Title: AGT, Angiotensinogen, Felis catus

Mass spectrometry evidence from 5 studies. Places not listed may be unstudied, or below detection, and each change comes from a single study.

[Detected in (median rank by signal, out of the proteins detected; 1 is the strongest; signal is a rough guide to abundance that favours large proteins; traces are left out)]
• urine; rank 17 of 200 (1 study)
• blood serum; rank 60 of 860 (2 studies, 33 to 88)
• connective tissue; rank 370 of 1800 (1 study)
• renal medulla; rank 720 of 2400 (1 study)
• renal cortex; rank 750 of 2600 (1 study)